**Staphylococcus aureus mvk (mevalonate kinase)**

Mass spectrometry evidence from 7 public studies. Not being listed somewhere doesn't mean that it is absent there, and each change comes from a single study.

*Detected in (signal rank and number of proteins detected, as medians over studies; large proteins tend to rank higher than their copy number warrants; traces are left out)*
  cultured cells [no. 670 of 1400 (7 studies, 410 to 820)]

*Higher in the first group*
  growth in milk vs growth on BHI, in Staphylococcus aureus JE2 (MRSA) cultures grown on agar: 1.8-fold (n=5)
  growth in milk vs growth on bovine serum, in Staphylococcus aureus JE2 (MRSA) cultures grown on agar: 1.7-fold (n=5)

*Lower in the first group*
  500 µM 2,2-dipyridyl (6 h) vs untreated, in Staphylococcus aureus USA300 LAC wild-type cells grown in TSB: 3.1-fold (n=3)